== Katnbl1 (KATNB1-like protein 1), Mus musculus [Q9CWJ3] ==

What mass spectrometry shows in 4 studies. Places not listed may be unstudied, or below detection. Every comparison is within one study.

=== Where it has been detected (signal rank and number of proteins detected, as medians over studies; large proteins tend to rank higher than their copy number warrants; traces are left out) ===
• cortical GFP-negative cells [rank 1900 of 3200 (1 study)]
• embryonic fibroblasts [rank 4200 of 6700 (1 study)]

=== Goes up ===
• LPS (24 h) vs untreated, in Kdm5b knockout cells — immortalized adult-derived mouse microglial (IMG) cells — 1.7× (n=3)
• late 1-cell embryo vs MII oocyte — mouse oocytes and preimplantation embryos — 5.4× (n=3)